Title: Mus musculus Rangrf (Ran guanine nucleotide release factor) [Q9JIB0]

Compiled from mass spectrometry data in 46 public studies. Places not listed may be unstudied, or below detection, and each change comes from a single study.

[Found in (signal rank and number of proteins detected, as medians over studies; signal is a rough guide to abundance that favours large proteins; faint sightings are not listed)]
• sperm	no. 1500 of 4200 (1 study)
• neural progenitor cells	no. 2300 of 6300 (1 study)
• round spermatids	no. 2800 of 6100 (2 studies, 2300 to 3200)
• NIH-3T3 cells	no. 3000 of 6800 (2 studies, 2300 to 3800)
• IMG microglial cells	no. 3400 of 8100 (1 study)
• testis	no. 2600 of 4400 (4 studies, 1200 to 3900)
• retinal progenitor cells	no. 2800 of 4700 (1 study)
• pluripotent stem cells	no. 3400 of 7000 (1 study)
• embryonic stem cells	no. 3500 of 7200 (6 studies, 1200 to 4300)
• neuroblastoma tumor	no. 3800 of 8200 (2 studies, 2100 to 5500)
• gastrocnemius muscle	no. 2700 of 4100 (3 studies, 2300 to 3100)
• primary myoblasts	no. 3300 of 6000 (1 study)
• embryonic cerebral cortex	no. 3200 of 5300 (1 study)
• N9 microglia	no. 3500 of 6300 (1 study)
• spermatogonia	no. 4300 of 7300 (1 study)
• CD8+ T cells	no. 4500 of 7500 (2 studies, 4000 to 4900)
• heart	no. 4100 of 6000 (1 study)
• Th2 cells	no. 4600 of 7200 (1 study)
• bone marrow inflammatory monocytes	no. 4500 of 6700 (1 study)
• blood progenitor cells	no. 5000 of 8300 (1 study)
• spinal cord stem cell cultures	no. 4800 of 7700 (1 study)
• hematopoietic progenitor cells	no. 4500 of 6600 (1 study)
• ovary	no. 5200 of 7900 (1 study)
• embryonic fibroblasts	no. 5800 of 8800 (1 study)

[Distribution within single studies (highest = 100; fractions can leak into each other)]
• fractions of neural stem cells: cytosol 100, whole 52, nucleus 25

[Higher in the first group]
• primary B cells from mouse lymph nodes; activated vs naive: quantified only in Activated control (n=3)
• FACS-sorted blood progenitor cells from mice; GATA-2 -77 enhancer mutant vs wild type: 1.5-fold (n=3)
• mouse embryonic stem cells (E14TG2a) differentiated towards epiblast-like cells; 48 h of epiblast-like cell induction vs untreated: 1.7-fold (n=4)
• epiblast-like cells differentiated for 48 h from mouse J1 embryonic stem cells vs naive mouse J1 embryonic stem cells cultured in 2i/LIF; epiblast-like cells (48 h differentiation) vs naive embryonic stem cells, both wild type: 1.8-fold (n=3)
• mouse embryonic stem cell-derived gastruloids; 48 h vs 0 h: 1.6-fold (n=3)
• intestinal epithelial cells isolated from the colon of mice; wild-type Citrobacter rodentium infection vs uninfected: 1.5-fold (n=2)
• left ventricle of old male C57BL/6JArc mice; polypharmacy vs control, old males: 2-fold (n=7)
• neural stem cells differentiated in culture from mouse E14 embryonic stem cells; Mettl9 knockout vs wild type: quantified only in Mettl9 KO (n=3)
• sorted male germ cells from mouse testis; early pachytene vs zygotene spermatocytes: 3-fold (n=3)

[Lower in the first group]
• splenic follicular B cells from mice, sorted and activated in culture with anti-IgM and IL-4 for 24 h; Myc knockout vs control: 3-fold (n=3)
• cultured Kras-driven mouse cancer cells (PMXS vector control line); 24 h starvation vs untreated: 1.8-fold (n=3)
• primary hepatocytes isolated from liver of adult male C57BL/6NTac mice and 2D-cultured vs liver of adult male C57BL/6NTac mice; 24 h 2D culture of primary hepatocytes vs whole liver: quantified only in Liver (n=8)
• testis of six-week-old male C57 mice; NHWD870 (4 mg/kg, 3 weeks) vs untreated: 1.7-fold (n=3)

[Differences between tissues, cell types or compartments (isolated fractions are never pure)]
• mouse neural stem cells; nucleus vs cytosol: 3.5-fold lower (n=4)